**Os04g0117100 OSJNBb0050O03.8 protein in Oryza sativa**

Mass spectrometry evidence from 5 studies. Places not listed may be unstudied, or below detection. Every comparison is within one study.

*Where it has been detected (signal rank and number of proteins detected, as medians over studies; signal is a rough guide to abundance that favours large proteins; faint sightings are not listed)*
cultured cells; no. 1000 of 1900 (1 study)
seedling; no. 1900 of 4200 (1 study)
seed; no. 2500 of 6000 (1 study)
leaf; no. 5100 of 10000 (1 study)

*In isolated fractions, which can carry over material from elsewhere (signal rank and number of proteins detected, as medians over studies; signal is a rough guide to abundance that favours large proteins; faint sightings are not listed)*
shoot, extracellular vesicles (Oryza sativa with Rhizoctonia solani); no. 930 of 3300 (1 study)